Title: Prob1 (Proline rich basic protein 1), Mus musculus [A0A087WR45]

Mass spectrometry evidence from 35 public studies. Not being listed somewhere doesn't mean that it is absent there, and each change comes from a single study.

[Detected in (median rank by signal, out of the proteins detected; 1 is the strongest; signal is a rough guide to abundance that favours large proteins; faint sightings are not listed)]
* right atrium | #1400 of 5500 (1 study)
* left atrium | #1400 of 5500 (1 study)
* heart left ventricle | #1500 of 5100 (1 study)
* right ventricle | #1500 of 5000 (2 studies, 1100 to 1900)
* muscle | #1300 of 3500 (1 study)
* left ventricle | #1600 of 4900 (2 studies, 1200 to 1900)
* heart | #1500 of 4300 (20 studies, middle half 1100 to 2100)
* skeletal muscle | #1400 of 3700 (6 studies, 870 to 2000)
* soleus muscle | #1800 of 5000 (3 studies, 1100 to 1900)
* tibialis anterior muscle | #1500 of 2500 (2 studies, 1000 to 2000)
* gastrocnemius muscle | #2100 of 4700 (2 studies, 1700 to 2500)
* triceps brachii muscle | #1400 of 2000 (1 study)
* quadriceps muscle | #1700 of 3100 (3 studies, 1100 to 2600)

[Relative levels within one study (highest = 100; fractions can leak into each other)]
* left atrium 100, right atrium 88, right ventricle 54, left ventricle 50
* heart 100, skeletal muscle 84, liver 19, kidney 9

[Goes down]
* heterozygous Chchd10 mutant knock-in vs wild type — heart tissue of mice — 1.4× (n=4)
* high-fat diet, L-NAME and chronic hypoxia vs standard chow diet — right ventricle of adult mice — 1.6× (n=4)

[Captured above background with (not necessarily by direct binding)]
* FLNc d18-21 pull-down vs FLNc d1-3 pull-down — pull-downs with recombinant human FLNc domains from lysates of differentiated mouse C2 myotubes — quantified only in FLNc d18-21 bait (n=5)

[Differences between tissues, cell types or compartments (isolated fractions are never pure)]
* left atrium vs left ventricle — heart tissue of mice — 2× higher (n=3)
* right atrium vs right ventricle — heart tissue of mice — 1.6× higher (n=3)